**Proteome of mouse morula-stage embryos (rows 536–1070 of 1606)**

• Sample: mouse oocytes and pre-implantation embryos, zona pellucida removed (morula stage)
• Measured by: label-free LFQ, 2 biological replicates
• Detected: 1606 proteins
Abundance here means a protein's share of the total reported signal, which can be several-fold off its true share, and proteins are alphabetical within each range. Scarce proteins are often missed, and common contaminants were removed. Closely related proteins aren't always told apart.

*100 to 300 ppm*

| Symbol | Protein name |
| --- | --- |
| Aars1 | Alanine--tRNA ligase, cytoplasmic |
| Aco1 | Cytoplasmic aconitate hydratase |
| Aco2 | Aconitate hydratase, mitochondrial |
| Acta1/Actc1/Actg2/… | Actin, alpha skeletal muscle |
| Actn1 | Alpha-actinin-1 |
| Actr2 | Actin-related protein 2 |
| Adh5 | Alcohol dehydrogenase class-3 |
| Adk | Adenosine kinase |
| Aifm1 | Apoptosis-inducing factor 1, mitochondrial |
| Aldh6a1 | Methylmalonate-semialdehyde/malonate-semialdehyde dehydrogenase [acylating], mitochondrial |
| Anp32b | Acidic leucine-rich nuclear phosphoprotein 32 family member B |
| Aprt | Adenine phosphoribosyltransferase |
| Arf5 | ADP-ribosylation factor 5 |
| Arpc1b | Actin-related protein 2/3 complex subunit 1B |
| Arpc2 | Actin-related protein 2/3 complex subunit 2 |
| Atp1a1 | Sodium/potassium-transporting ATPase subunit alpha-1 |
| Atp5f1d | ATP synthase F(1) complex subunit delta, mitochondrial |
| Atp5me | ATP synthase F(0) complex subunit e, mitochondrial |
| Atp6v1g1 | V-type proton ATPase subunit G 1 |
| Bub1b | Mitotic checkpoint serine/threonine-protein kinase BUB1 beta |
| Capza2 | F-actin-capping protein subunit alpha-2 |
| Ccdc6 | Coiled-coil domain-containing protein 6 |
| Cdo1 | Cysteine dioxygenase type 1 |
| Chdh | Choline dehydrogenase, mitochondrial |
| Ckap5 | Cytoskeleton-associated protein 5 |
| Clic4 | Chloride intracellular channel protein 4 |
| Cmpk1 | UMP-CMP kinase |
| Cndp2 | Cytosolic non-specific dipeptidase |
| Cope | Coatomer subunit epsilon |
| Copz1 | Coatomer subunit zeta-1 |
| Csnk2a1 | Casein kinase II subunit alpha |
| Cul3 | Cullin-3 |
| Cyb5b | Cytochrome b5 type B |
| Dars1 | Aspartate--tRNA ligase, cytoplasmic |
| Ddx1 | ATP-dependent RNA helicase DDX1 |
| Diaph1 | Protein diaphanous homolog 1 |
| Eif1ax/Eif1a | Eukaryotic translation initiation factor 1A, X-chromosomal |
| Eif3d | Eukaryotic translation initiation factor 3 subunit D |
| Eif3e | Eukaryotic translation initiation factor 3 subunit E |
| Eif4a3 | Eukaryotic initiation factor 4A-III |
| Eif4e3 | Eukaryotic translation initiation factor 4E type 3 |
| Eif5 | Eukaryotic translation initiation factor 5 |
| Eif6 | Eukaryotic translation initiation factor 6 |
| Etfa | Electron transfer flavoprotein subunit alpha, mitochondrial |
| Ethe1 | Persulfide dioxygenase ETHE1, mitochondrial |
| Fam151a | Protein FAM151A |
| Fam162a | Protein FAM162A |
| Fasn | Fatty acid synthase |
| Fbl | rRNA 2'-O-methyltransferase fibrillarin |
| Fbp2 | Fructose-1,6-bisphosphatase isozyme 2 |
| Gcat | 2-amino-3-ketobutyrate coenzyme A ligase, mitochondrial |
| Gk | Glycerol kinase |
| Gldc | Glycine dehydrogenase (decarboxylating), mitochondrial |
| Glmn | Glomulin |
| Glrx5 | Glutaredoxin-related protein 5, mitochondrial |
| Gmps | GMP synthase [glutamine-hydrolyzing] |
| Gpx1 | Glutathione peroxidase 1 |
| Grhpr | Glyoxylate reductase/hydroxypyruvate reductase |
| Gys1 | Glycogen [starch] synthase, muscle |
| Hars1 | Histidine--tRNA ligase, cytoplasmic |
| Hdgf | Hepatoma-derived growth factor |
| Hnrnph1 | Heterogeneous nuclear ribonucleoprotein H |
| Iqgap1 | Ras GTPase-activating-like protein IQGAP1 |
| Kars1 | Lysine--tRNA ligase |
| Khdc1c/Khdc1a | KH homology domain-containing protein 1C |
| Mapre1 | Microtubule-associated protein RP/EB family member 1 |
| Mapre2 | Microtubule-associated protein RP/EB family member 2 |
| Mat2b | Methionine adenosyltransferase 2 subunit beta |
| Mcm3 | DNA replication licensing factor MCM3 |
| Metap2 | Methionine aminopeptidase 2 |
| Mms19 | MMS19 nucleotide excision repair protein homolog |
| Mtco2 | Cytochrome c oxidase subunit 2 |
| Mtpn | Myotrophin |
| Myl12b/Myl9 | Myosin regulatory light chain 12B |
| Myo1b | Unconventional myosin-Ib |
| Nadk2 | NAD kinase 2, mitochondrial |
| Naxe | NAD(P)H-hydrate epimerase |
| Nipsnap1 | Protein NipSnap homolog 1 |
| Nop56 | Nucleolar protein 56 |
| Npepps | Puromycin-sensitive aminopeptidase |
| Pacsin2 | Protein kinase C and casein kinase substrate in neurons protein 2 |
| Paics | Bifunctional phosphoribosylaminoimidazole carboxylase/phosphoribosylaminoimidazole succinocarboxamide synthetase |
| Pank2 | Pantothenate kinase 2, mitochondrial |
| Phpt1 | 14 kDa phosphohistidine phosphatase |
| Ppm1a | Protein phosphatase 1A |
| Ppp1r7 | Protein phosphatase 1 regulatory subunit 7 |
| Ppp2ca | Serine/threonine-protein phosphatase 2A catalytic subunit alpha isoform |
| Prdx6 | Peroxiredoxin-6 |
| Prep | Prolyl endopeptidase |
| Psma2 | Proteasome subunit alpha type-2 |
| Psmc1 | 26S proteasome regulatory subunit 4 |
| Psmc4 | 26S proteasome regulatory subunit 6B |
| Psmc5 | 26S proteasome regulatory subunit 8 |
| Psmc6 | 26S proteasome regulatory subunit 10B |
| Psmd1 | 26S proteasome non-ATPase regulatory subunit 1 |
| Psmd13 | 26S proteasome non-ATPase regulatory subunit 13 |
| Psmd6 | 26S proteasome non-ATPase regulatory subunit 6 |
| Pycr3 | Pyrroline-5-carboxylate reductase 3 |
| Rab1b | Ras-related protein Rab-1B |
| Rbx1 | E3 ubiquitin-protein ligase RBX1 |
| Rhpn2 | Rhophilin-2 |
| Rpn1 | Dolichyl-diphosphooligosaccharide--protein glycosyltransferase subunit 1 |
| Rps2 | Small ribosomal subunit protein uS5 |
| Rps21 | Small ribosomal subunit protein eS21 |
| Rps6 | Small ribosomal subunit protein eS6 |
| Rtn4 | Reticulon-4 |
| Sae1 | SUMO-activating enzyme subunit 1 |
| Samm50 | Sorting and assembly machinery component 50 homolog |
| Sars1 | Serine--tRNA ligase, cytoplasmic |
| Scp2 | Sterol carrier protein 2 |
| Sec22b | Vesicle-trafficking protein SEC22b |
| Sec31a | Protein transport protein Sec31A |
| Snrpd3 | Small nuclear ribonucleoprotein Sm D3 |
| Snu13 | NHP2-like protein 1 |
| Spr | Sepiapterin reductase |
| Ssrp1 | FACT complex subunit SSRP1 |
| Strap | Serine-threonine kinase receptor-associated protein |
| Sumo2 | Small ubiquitin-related modifier 2 |
| Supt16h | FACT complex subunit SPT16 |
| Sypl1 | Synaptophysin-like protein 1 |
| Tardbp | TAR DNA-binding protein 43 |
| Tcl1a | T-cell leukemia/lymphoma protein 1A |
| Tfam | Transcription factor A, mitochondrial |
| Timm44 | Mitochondrial import inner membrane translocase subunit TIM44 |
| Tmed9 | Transmembrane emp24 domain-containing protein 9 |
| Tnpo1 | Transportin-1 |
| Top2a | DNA topoisomerase 2-alpha |
| Tpm3 | Tropomyosin alpha-3 chain |
| Trim43a | Tripartite motif-containing protein 43A |
| Ttll12 | Tubulin--tyrosine ligase-like protein 12 |
| Tuba1b | Tubulin alpha-1B chain |
| Txndc5 | Thioredoxin domain-containing protein 5 |
| Txnl1 | Thioredoxin-like protein 1 |
| Uba2 | SUMO-activating enzyme subunit 2 |
| Ube2g1 | Ubiquitin-conjugating enzyme E2 G1 |
| Ube2i | SUMO-conjugating enzyme UBC9 |
| Ubr4 | E3 ubiquitin-protein ligase UBR4 |
| Usp15 | Ubiquitin carboxyl-terminal hydrolase 15 |
| Usp7 | Ubiquitin carboxyl-terminal hydrolase 7 |
| Vamp3/Vamp2 | Vesicle-associated membrane protein 3 |
| Vbp1 | Prefoldin subunit 3 |

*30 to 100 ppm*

| Symbol | Protein |
| --- | --- |
| Abcf1 | ATP-binding cassette sub-family F member 1 |
| Acaa1a | 3-ketoacyl-CoA thiolase A, peroxisomal |
| Acadl | Long-chain specific acyl-CoA dehydrogenase, mitochondrial |
| Acadm | Medium-chain specific acyl-CoA dehydrogenase, mitochondrial |
| Acly | ATP-citrate synthase |
| Acot7 | Cytosolic acyl coenzyme A thioester hydrolase |
| Acot8 | Acyl-coenzyme A thioesterase 8 |
| Acsl4 | Long-chain-fatty-acid--CoA ligase 4 |
| Adrm1 | Proteasomal ubiquitin receptor ADRM1 |
| Adsl | Adenylosuccinate lyase |
| Aimp1 | Aminoacyl tRNA synthase complex-interacting multifunctional protein 1 |
| Aimp2 | Aminoacyl tRNA synthase complex-interacting multifunctional protein 2 |
| Akap12 | A-kinase anchor protein 12 |
| Akr1b8 | Aldose reductase-related protein 2 |
| Alad | Delta-aminolevulinic acid dehydratase |
| Anp32a | Acidic leucine-rich nuclear phosphoprotein 32 family member A |
| Anp32e | Acidic leucine-rich nuclear phosphoprotein 32 family member E |
| Ap1g1 | AP-1 complex subunit gamma-1 |
| Ap1m1 | AP-1 complex subunit mu-1 |
| Ap2a2 | AP-2 complex subunit alpha-2 |
| Ap2b1 | AP-2 complex subunit beta |
| Apex1 | DNA repair nuclease/redox regulator APEX1 |
| Api5 | Apoptosis inhibitor 5 |
| Arfgef2 | Brefeldin A-inhibited guanine nucleotide-exchange protein 2 |
| Arhgap1 | Rho GTPase-activating protein 1 |
| Arih1 | E3 ubiquitin-protein ligase ARIH1 |
| Arl2 | ADP-ribosylation factor-like protein 2 |
| Arl3 | ADP-ribosylation factor-like protein 3 |
| Armc10 | Armadillo repeat-containing protein 10 |
| Arpc3 | Actin-related protein 2/3 complex subunit 3 |
| Arpc5l | Actin-related protein 2/3 complex subunit 5-like protein |
| Aspscr1 | Tether containing UBX domain for GLUT4 |
| Atl1 | Atlastin-1 |
| Atp2c1 | Calcium-transporting ATPase type 2C member 1 |
| Atp5mf | ATP synthase F(0) complex subunit f, mitochondrial |
| Atp6v0d1 | V-type proton ATPase subunit d 1 |
| Atp6v1c1 | V-type proton ATPase subunit C 1 |
| Atp6v1e1 | V-type proton ATPase subunit E 1 |
| Atp6v1h | V-type proton ATPase subunit H |
| Atxn2l | Ataxin-2-like protein |
| Bag6 | Large proline-rich protein BAG6 |
| Bcat1 | Branched-chain-amino-acid aminotransferase, cytosolic |
| Bub3 | Mitotic checkpoint protein BUB3 |
| Bzw1 | eIF5-mimic protein 2 |
| C1qbp | Complement component 1 Q subcomponent-binding protein, mitochondrial |
| Cab39 | Calcium-binding protein 39 |
| Cab39l | Calcium-binding protein 39-like |
| Cacybp | Calcyclin-binding protein |
| Calcoco2 | Calcium-binding and coiled-coil domain-containing protein 2 |
| Camk2g | Calcium/calmodulin-dependent protein kinase type II subunit gamma |
| Caprin1 | Caprin-1 |
| Capza1 | F-actin-capping protein subunit alpha-1 |
| Capzb | F-actin-capping protein subunit beta |
| Cbx3 | Chromobox protein homolog 3 |
| Cdc37 | Hsp90 co-chaperone Cdc37 |
| Cdc42 | Cell division control protein 42 homolog |
| Cdk5 | Cyclin-dependent kinase 5 |
| Cdv3 | Protein CDV3 |
| Chchd6 | MICOS complex subunit Mic25 |
| Chordc1 | Cysteine and histidine-rich domain-containing protein 1 |
| Ciao1 | Probable cytosolic iron-sulfur protein assembly protein CIAO1 |
| Ciao2b | Cytosolic iron-sulfur assembly component 2B |
| Ckmt1 | Creatine kinase U-type, mitochondrial |
| Clpb | Mitochondrial disaggregase |
| Clta | Clathrin light chain A |
| Cltb | Clathrin light chain B |
| Clybl | Citramalyl-CoA lyase, mitochondrial |
| Cnot1 | CCR4-NOT transcription complex subunit 1 |
| Copg2 | Coatomer subunit gamma-2 |
| Cox6b1 | Cytochrome c oxidase subunit 6B1 |
| Csde1 | Cold shock domain-containing protein E1 |
| Csnk2b | Casein kinase II subunit beta |
| Csrp1 | Cysteine and glycine-rich protein 1 |
| Ctnna1 | Catenin alpha-1 |
| Ctnnb1 | Catenin beta-1 |
| Ctsc | Dipeptidyl peptidase 1 |
| Ctsd | Cathepsin D |
| Cul2 | Cullin-2 |
| Cul5 | Cullin-5 |
| Cyb5a | Cytochrome b5 |
| Cyc1 | Cytochrome c1, heme protein, mitochondrial |
| Cyp2s1 | Cytochrome P450 2S1 |
| Czib | CXXC motif containing zinc binding protein |
| Dcun1d1 | DCN1-like protein 1 |
| Ddx17 | Probable ATP-dependent RNA helicase DDX17 |
| Ddx6 | Probable ATP-dependent RNA helicase DDX6 |
| Dhfr | Dihydrofolate reductase |
| Dhx15 | ATP-dependent RNA helicase DHX15 |
| Dnaaf5 | Dynein axonemal assembly factor 5 |
| Dnaja3 | DnaJ homolog subfamily A member 3, mitochondrial |
| Dnajb6 | DnaJ homolog subfamily B member 6 |
| Dpp3 | Dipeptidyl peptidase 3 |
| Drg1 | Developmentally-regulated GTP-binding protein 1 |
| Dtx2 | Probable E3 ubiquitin-protein ligase DTX2 |
| Dtymk | Thymidylate kinase |
| Dync1li1 | Cytoplasmic dynein 1 light intermediate chain 1 |
| Echdc2 | Enoyl-CoA hydratase domain-containing protein 2, mitochondrial |
| Eci1 | Enoyl-CoA delta isomerase 1, mitochondrial |
| Eftud2 | 116 kDa U5 small nuclear ribonucleoprotein component |
| Ehd4 | EH domain-containing protein 4 |
| Eif2a | Eukaryotic translation initiation factor 2A |
| Eif2b5 | Translation initiation factor eIF2B subunit epsilon |
| Eif3f | Eukaryotic translation initiation factor 3 subunit F |
| Eif3g | Eukaryotic translation initiation factor 3 subunit G |
| Eif3h | Eukaryotic translation initiation factor 3 subunit H |
| Eif3i | Eukaryotic translation initiation factor 3 subunit I |
| Eif3k | Eukaryotic translation initiation factor 3 subunit K |
| Eif3m | Eukaryotic translation initiation factor 3 subunit M |
| Eif4e | Eukaryotic translation initiation factor 4E |
| Eif4g2 | Eukaryotic translation initiation factor 4 gamma 2 |
| Eif4h | Eukaryotic translation initiation factor 4H |
| Eif5b | Eukaryotic translation initiation factor 5B |
| Esd | S-formylglutathione hydrolase |
| Etf1 | Eukaryotic peptide chain release factor subunit 1 |
| Faah | Fatty-acid amide hydrolase 1 |
| Fam3c | Protein FAM3C |
| Farsa | Phenylalanine--tRNA ligase alpha subunit |
| Farsb | Phenylalanine--tRNA ligase beta subunit |
| Fbxl20 | F-box/LRR-repeat protein 20 |
| Fis1 | Mitochondrial fission 1 protein |
| Fsd1 | Fibronectin type III and SPRY domain-containing protein 1 |
| Fubp1 | Far upstream element-binding protein 1 |
| Fus | RNA-binding protein FUS |
| Fxr1 | RNA-binding protein FXR1 |
| G3bp2 | Ras GTPase-activating protein-binding protein 2 |
| Galk1 | Galactokinase |
| Gart | Trifunctional purine biosynthetic protein adenosine-3 |
| Gclm | Glutamate--cysteine ligase regulatory subunit |
| Gemin5 | Gem-associated protein 5 |
| Gfpt1 | Glutamine--fructose-6-phosphate aminotransferase [isomerizing] 1 |
| Glud1 | Glutamate dehydrogenase 1, mitochondrial |
| Gnb1 | Guanine nucleotide-binding protein G(I)/G(S)/G(T) subunit beta-1 |
| Gnl3 | Guanine nucleotide-binding protein-like 3 |
| Gnpnat1 | Glucosamine 6-phosphate N-acetyltransferase |
| Gpd2 | Glycerol-3-phosphate dehydrogenase, mitochondrial |
| Gpx4 | Phospholipid hydroperoxide glutathione peroxidase GPX4 |
| Grb2 | Growth factor receptor-bound protein 2 |
| Grpel1 | GrpE protein homolog 1, mitochondrial |
| Gspt1 | Eukaryotic peptide chain release factor GTP-binding subunit ERF3A |
| Gsr | Glutathione reductase, mitochondrial |
| H1-1 | Histone H1.1 |
| H1-5 | Histone H1.5 |
| Hadh | Hydroxyacyl-coenzyme A dehydrogenase, mitochondrial |
| Hat1 | Histone acetyltransferase type B catalytic subunit |
| Hdac1 | Histone deacetylase 1 |
| Hdlbp | Vigilin |
| Hibadh | 3-hydroxyisobutyrate dehydrogenase, mitochondrial |
| Hint1 | Adenosine 5'-monophosphoramidase HINT1 |
| Hnrnpa0 | Heterogeneous nuclear ribonucleoprotein A0 |
| Hnrnpl | Heterogeneous nuclear ribonucleoprotein L |
| Hnrnpm | Heterogeneous nuclear ribonucleoprotein M |
| Hook1 | Protein Hook homolog 1 |
| Hpcal1 | Hippocalcin-like protein 1 |
| Hspa1a/Hspa1b | Heat shock 70 kDa protein 1A |
| Htra2 | Serine protease HTRA2, mitochondrial |
| Huwe1 | E3 ubiquitin-protein ligase HUWE1 |
| Iars2 | Isoleucine--tRNA ligase, mitochondrial |
| Igbp1 | Immunoglobulin-binding protein 1 |
| Igf2r | Cation-independent mannose-6-phosphate receptor |
| Ipo4 | Importin-4 |
| Ipo8 | Importin-8 |
| Ipo9 | Importin-9 |
| Ist1 | IST1 homolog |
| Itsn2 | Intersectin-2 |
| Ivd | Isovaleryl-CoA dehydrogenase, mitochondrial |
| Jpt2 | Jupiter microtubule associated homolog 2 |
| Kdm2b | Lysine-specific demethylase 2B |
| Khsrp | Far upstream element-binding protein 2 |
| Kif11 | Kinesin-like protein KIF11 |
| Kif23 | Kinesin-like protein KIF23 |
| Kpna6 | Importin subunit alpha-7 |
| Ktn1 | Kinectin |
| Lamp1 | Lysosome-associated membrane glycoprotein 1 |
| Lamp2 | Lysosome-associated membrane glycoprotein 2 |
| Lamtor1 | Ragulator complex protein LAMTOR1 |
| Lancl1 | Glutathione S-transferase LANCL1 |
| Larp4 | La-related protein 4 |
| Lars1 | Leucine--tRNA ligase, cytoplasmic |
| Letm1 | Mitochondrial proton/calcium exchanger protein |
| Lman2 | Vesicular integral-membrane protein VIP36 |
| Lrpprc | Leucine-rich PPR motif-containing protein, mitochondrial |
| Lsm1 | U6 snRNA-associated Sm-like protein LSm1 |
| Lsm12 | Protein LSM12 |
| Lsm2 | U6 snRNA-associated Sm-like protein LSm2 |
| Lsm3 | U6 snRNA-associated Sm-like protein LSm3 |
| Lsm5 | U6 snRNA-associated Sm-like protein LSm5 |
| Lsm6 | U6 snRNA-associated Sm-like protein LSm6 |
| Lypla1 | Acyl-protein thioesterase 1 |
| Lyplal1 | Lysophospholipase-like protein 1 |
| Mad2l1 | Mitotic spindle assembly checkpoint protein MAD2A |
| Magoh/Magohb | Protein mago nashi homolog |
| Map1lc3b | Microtubule-associated protein 1 light chain 3 beta |
| Map2k4 | Dual specificity mitogen-activated protein kinase kinase 4 |
| Mapk1 | Mitogen-activated protein kinase 1 |
| Mars1 | Methionine--tRNA ligase, cytoplasmic |
| Matr3 | Matrin-3 |
| Mcm2 | DNA replication licensing factor MCM2 |
| Mcm4 | DNA replication licensing factor MCM4 |
| Mcm5 | DNA replication licensing factor MCM5 |
| Mcm6 | DNA replication licensing factor MCM6 |
| Mcm7 | DNA replication licensing factor MCM7 |
| Micu1 | Calcium uptake protein 1, mitochondrial |
| Micu2 | Calcium uptake protein 2, mitochondrial |
| Mlec | Malectin |
| Msh2 | DNA mismatch repair protein Msh2 |
| Msh6 | DNA mismatch repair protein Msh6 |
| Mtap | S-methyl-5'-thioadenosine phosphorylase |
| Mthfd1l | Monofunctional C1-tetrahydrofolate synthase, mitochondrial |
| Myo5b | Unconventional myosin-Vb |
| Myo6 | Unconventional myosin-VI |
| Naa16 | N-alpha-acetyltransferase 16, NatA auxiliary subunit |
| Naalad2 | N-acetylated-alpha-linked acidic dipeptidase 2 |
| Nars1 | Asparagine--tRNA ligase, cytoplasmic |
| Nceh1 | Neutral cholesterol ester hydrolase 1 |
| Ndufa13 | NADH dehydrogenase [ubiquinone] 1 alpha subcomplex subunit 13 |
| Ndufs1 | NADH-ubiquinone oxidoreductase 75 kDa subunit, mitochondrial |
| Ndufs3 | NADH dehydrogenase [ubiquinone] iron-sulfur protein 3, mitochondrial |
| Ndufv2 | NADH dehydrogenase [ubiquinone] flavoprotein 2, mitochondrial |
| Nfs1 | Cysteine desulfurase |
| Nln | Neurolysin, mitochondrial |
| Nlrp9c | NACHT, LRR and PYD domains-containing protein 9C |
| Nme2 | Nucleoside diphosphate kinase B |
| Nolc1 | Nucleolar and coiled-body phosphoprotein 1 |
| Nop2 | 28S rRNA (cytosine-C(5))-methyltransferase |
| Nop58 | Nucleolar protein 58 |
| Npl | N-acetylneuraminate lyase |
| Nrdc | Nardilysin |
| Nsun2 | RNA cytosine C(5)-methyltransferase NSUN2 |
| Nucb1 | Nucleobindin-1 |
| Nudt21 | Cleavage and polyadenylation specificity factor subunit 5 |
| Nudt4 | Diphosphoinositol polyphosphate phosphohydrolase 2 |
| Nup93 | Nuclear pore complex protein Nup93 |
| Ola1 | Obg-like ATPase 1 |
| Opa1 | Dynamin-like GTPase OPA1, mitochondrial |
| Pank3 | Pantothenate kinase 3 |
| Parp1 | Poly [ADP-ribose] polymerase 1 |
| Pcbp2 | Poly(rC)-binding protein 2 |
| Pcca | Propionyl-CoA carboxylase alpha chain, mitochondrial |
| Pccb | Propionyl-CoA carboxylase beta chain, mitochondrial |
| Pcmt1 | Protein-L-isoaspartate(D-aspartate) O-methyltransferase |
| Pdhx | Pyruvate dehydrogenase protein X component, mitochondrial |
| Pdlim1 | PDZ and LIM domain protein 1 |
| Pdxp | Chronophin |
| Pelp1 | Proline-, glutamic acid- and leucine-rich protein 1 |
| Pex11b | Peroxisomal membrane protein 11B |
| Pex14 | Peroxisomal membrane protein PEX14 |
| Pfdn5 | Prefoldin subunit 5 |
| Pfdn6 | Prefoldin subunit 6 |
| Pfkl | ATP-dependent 6-phosphofructokinase, liver type |
| Pfn2 | Profilin-2 |
| Pgam5 | Serine/threonine-protein phosphatase PGAM5, mitochondrial |
| Pgls | 6-phosphogluconolactonase |
| Pgm1 | Phosphoglucomutase-1 |
| Pgm2l1 | Glucose 1,6-bisphosphate synthase |
| Pgp | Glycerol-3-phosphate phosphatase |
| Phf5a | PHD finger-like domain-containing protein 5A |
| Pik3r1 | Phosphatidylinositol 3-kinase regulatory subunit alpha |
| Pin1 | Peptidyl-prolyl cis-trans isomerase NIMA-interacting 1 |
| Pisd | Phosphatidylserine decarboxylase proenzyme, mitochondrial |
| Pld1 | Phospholipase D1 |
| Plin3 | Perilipin-3 |
| Pmm1 | Phosphomannomutase 1 |
| Polr2d | DNA-directed RNA polymerase II subunit RPB4 |
| Ppid | Peptidyl-prolyl cis-trans isomerase D |
| Ppme1 | Protein phosphatase methylesterase 1 |
| Ppp1cc | Serine/threonine-protein phosphatase PP1-gamma catalytic subunit |
| Ppp5c | Serine/threonine-protein phosphatase 5 |
| Prmt1 | Protein arginine N-methyltransferase 1 |
| Prpf8 | Pre-mRNA-processing-splicing factor 8 |
| Prpsap2 | Phosphoribosyl pyrophosphate synthase-associated protein 2 |
| Psap | Prosaposin |
| Psma1 | Proteasome subunit alpha type-1 |
| Psmb2 | Proteasome subunit beta type-2 |
| Psmb4 | Proteasome subunit beta type-4 |
| Psmc3 | 26S proteasome regulatory subunit 6A |
| Psmd12 | 26S proteasome non-ATPase regulatory subunit 12 |
| Psmd4 | 26S proteasome non-ATPase regulatory subunit 4 |
| Psmd7 | 26S proteasome non-ATPase regulatory subunit 7 |
| Psmd8 | 26S proteasome non-ATPase regulatory subunit 8 |
| Psme3 | Proteasome activator complex subunit 3 |
| Ptges3 | Prostaglandin E synthase 3 |
| Ptgr1 | Prostaglandin reductase 1 |
| Rab10 | Ras-related protein Rab-10 |
| Rab18 | Ras-related protein Rab-18 |
| Rab22a | Ras-related protein Rab-22A |
| Rab3d | Ras-related protein Rab-3D |
| Rab3gap1 | Rab3 GTPase-activating protein catalytic subunit |
| Rab3gap2 | Rab3 GTPase-activating protein non-catalytic subunit |
| Rab5a | Ras-related protein Rab-5A |
| Rabggta | Geranylgeranyl transferase type-2 subunit alpha |
| Rangap1 | Ran GTPase-activating protein 1 |
| Rap1b | Ras-related protein Rap-1b |
| Rap1gds1 | Rap1 GTPase-GDP dissociation stimulator 1 |
| Rbmxl1/Rbmx | RNA binding motif protein, X-linked-like-1 |
| Rcc1 | Regulator of chromosome condensation |
| Rcc2 | Protein RCC2 |
| Rida | 2-iminobutanoate/2-iminopropanoate deaminase |
| Rmdn1 | Regulator of microtubule dynamics protein 1 |
| Rmdn3 | Regulator of microtubule dynamics protein 3 |
| Rpa1 | Replication protein A 70 kDa DNA-binding subunit |
| Rpe | Ribulose-phosphate 3-epimerase |
| Rpl17 | Large ribosomal subunit protein uL22 |
| Rpl29 | Large ribosomal subunit protein eL29 |
| Rpl32 | Large ribosomal subunit protein eL32 |
| Rpl35 | Large ribosomal subunit protein uL29 |
| Rpl7 | Large ribosomal subunit protein uL30 |
| Rps15 | Small ribosomal subunit protein uS19 |
| Rps24 | Small ribosomal subunit protein eS24 |
| Rps29 | Small ribosomal subunit protein uS14 |
| Rragc/Rragd | Ras-related GTP-binding protein C |
| Rrm2 | Ribonucleoside-diphosphate reductase subunit M2 |
| Rsl1d1 | Ribosomal L1 domain-containing protein 1 |
| Rtcb | RNA-splicing ligase RtcB homolog |
| RTRAF | RNA transcription, translation and transport factor protein |
| Ruvbl2 | RuvB-like 2 |
| Sart3 | Spliceosome associated factor 3, U4/U6 recycling protein |
| Sbds | Ribosome maturation protein SBDS |
| Scfd1 | Sec1 family domain-containing protein 1 |
| Sdhb | Succinate dehydrogenase [ubiquinone] iron-sulfur subunit, mitochondrial |
| Sec13 | Protein SEC13 homolog |
| Sec61b | Protein transport protein Sec61 subunit beta |
| Septin2 | Septin-2 |
| Sf3a1 | Splicing factor 3A subunit 1 |
| Sf3b1 | Splicing factor 3B subunit 1 |
| Sf3b3 | Splicing factor 3B subunit 3 |
| Sh3bgrl3 | SH3 domain-binding glutamic acid-rich-like protein 3 |
| Ski | Ski oncogene |
| Slc12a9 | Solute carrier family 12 member 9 |
| Slc25a1 | Tricarboxylate transport protein, mitochondrial |
| Slc25a10 | Mitochondrial dicarboxylate carrier |
| Slc25a35 | Solute carrier family 25 member 35 |
| Sms | Spermine synthase |
| Snrnp200 | U5 small nuclear ribonucleoprotein 200 kDa helicase |
| Snrpa | U1 small nuclear ribonucleoprotein A |
| Snrpb/Snrpn | Small nuclear ribonucleoprotein-associated protein B |
| Snrpd1 | Small nuclear ribonucleoprotein Sm D1 |
| Snrpd2 | Small nuclear ribonucleoprotein Sm D2 |
| Snx5 | Sorting nexin-5 |
| Srprb | Signal recognition particle receptor subunit beta |
| Srsf1 | Serine/arginine-rich splicing factor 1 |
| Srsf2 | Serine/arginine-rich splicing factor 2 |
| Srsf5 | Serine/arginine-rich splicing factor 5 |
| Srsf7 | Serine/arginine-rich splicing factor 7 |
| Stmn1 | Stathmin |
| Strn | Striatin |
| Stx12 | Syntaxin-12 |
| Stx5 | Syntaxin-5 |
| Sucla2 | Succinate--CoA ligase [ADP-forming] subunit beta, mitochondrial |
| Suclg1 | Succinate--CoA ligase [ADP/GDP-forming] subunit alpha, mitochondrial |
| Supt5h | Transcription elongation factor SPT5 |
| Surf4 | Surfeit locus protein 4 |
| Taldo1 | Transaldolase |
| Tars1 | Threonine--tRNA ligase 1, cytoplasmic |
| Tbcd | Tubulin-specific chaperone D |
| Timd2 | T-cell immunoglobulin and mucin domain-containing protein 2 |
| Timm23 | Mitochondrial import inner membrane translocase subunit Tim23 |
| Timm50 | Mitochondrial import inner membrane translocase subunit TIM50 |
| Timm8a1 | Mitochondrial import inner membrane translocase subunit Tim8 A |
| Tm9sf2 | Transmembrane 9 superfamily member 2 |
| Tmem41b | Transmembrane protein 41B |
| Tomm70 | Mitochondrial import receptor subunit TOM70 |
| Top1 | DNA topoisomerase 1 |
| Tpd52l2 | Tumor protein D54 |
| Tpr | Nucleoprotein TPR |
| Tra2b | Transformer-2 protein homolog beta |
| Trap1 | Heat shock protein 75 kDa, mitochondrial |
| Tsn | Translin |
| Tuba1a | Tubulin alpha-1A chain |
| Txn | Thioredoxin |
| Uap1 | UDP-N-acetylhexosamine pyrophosphorylase |
| Uap1l1 | UDP-N-acetylhexosamine pyrophosphorylase-like protein 1 |
| Ube2l3 | Ubiquitin-conjugating enzyme E2 L3 |
| Ube2o | (E3-independent) E2 ubiquitin-conjugating enzyme UBE2O |
| Ubxn1 | UBX domain-containing protein 1 |
| Upf1 | Regulator of nonsense transcripts 1 |
| Uqcrb | Cytochrome b-c1 complex subunit 7 |
| Uqcrfs1 | Cytochrome b-c1 complex subunit Rieske, mitochondrial |
| Usp14 | Ubiquitin carboxyl-terminal hydrolase 14 |
| Usp48 | Ubiquitin carboxyl-terminal hydrolase 48 |
| Vac14 | Protein VAC14 homolog |
| Vcl | Vinculin |
| Vma22 | Vacuolar ATPase assembly protein VMA22 |
| Vps26a | Vacuolar protein sorting-associated protein 26A |
| Vps29 | Vacuolar protein sorting-associated protein 29 |
| Vta1 | Vacuolar protein sorting-associated protein VTA1 homolog |
| Wars1 | Tryptophan--tRNA ligase, cytoplasmic |
| Wdr18 | WD repeat-containing protein 18 |
| Wdr5 | WD repeat-containing protein 5 |
| Wdr82 | WD repeat-containing protein 82 |
| Xpnpep1 | Xaa-Pro aminopeptidase 1 |
| Ybx1 | Y-box-binding protein 1 |
| Ybx2 | Y-box-binding protein 2 |
| Zmpste24 | CAAX prenyl protease 1 homolog |
| Zp1 | Zona pellucida sperm-binding protein 1 |